## MMP13 Collagenase 3 in Homo sapiens

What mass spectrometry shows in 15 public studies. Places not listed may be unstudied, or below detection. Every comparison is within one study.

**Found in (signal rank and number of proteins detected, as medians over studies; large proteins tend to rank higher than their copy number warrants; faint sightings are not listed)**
• SCaBER cells: rank 3600 of 5400 (1 study)
• head and neck squamous cell carcinoma tumor: rank 6000 of 9200 (1 study)

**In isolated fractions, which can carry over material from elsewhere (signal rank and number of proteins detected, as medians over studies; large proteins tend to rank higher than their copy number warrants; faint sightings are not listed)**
• HaCaT cells, culture medium: rank 46 of 1100 (3 studies, 34 to 140)
• LN-18 cells, culture medium: rank 39 of 510 (1 study)
• HNSCC cell lines, culture medium: rank 150 of 3000 (1 study)
• BxPC-3 cells, culture medium: rank 390 of 2600 (1 study)
• H1975 cells, culture medium: rank 320 of 1200 (1 study)
• bronchial epithelial cells, mucus: rank 750 of 4000 (1 study)
• nasal epithelial cells, mucus: rank 1000 of 4000 (1 study)

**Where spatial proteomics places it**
• nucleus (UniProt gives secreted and extracellular space): NCI-H727 cells

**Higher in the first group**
• nsp15 H235A EndoU mutant vs wild-type SARS-CoV-2 (72 h), in human stem cell-derived lung alveolar type II epithelial cells: 3.7x (n=3)
• nsp15 K290A EndoU mutant vs wild-type SARS-CoV-2 (72 h), in human stem cell-derived lung alveolar type II epithelial cells: 4x (n=3)
• inflammatory cytokines (TNF-alpha, IL-6, sIL-6R) vs untreated, in culture medium of human articular cartilage explants: 40x (n=3, technical repeats)
• cytokines plus injury vs untreated, in culture medium of human articular cartilage explants: 12x (n=3, technical repeats)
• ancestral SARS-CoV-2 (7 days) vs not infected, in human Calu-3 lung adenocarcinoma cells: 1.9x (n=3)
• alpha variant SARS-CoV-2 (7 days) vs not infected, in human Calu-3 lung adenocarcinoma cells: 3.2x (n=3)
• IL-1β vs vehicle control, in culture medium of human HaCaT keratinocytes: 1.5x (n=5)
• FGF4 (24 h) vs control, in human MCF-7 breast cancer cells: quantified only in FGF4 24 h (n=3)

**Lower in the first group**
• dexamethasone vs no dexamethasone, both with cytokines, in culture medium of human articular cartilage explants: 26x (n=3, technical repeats)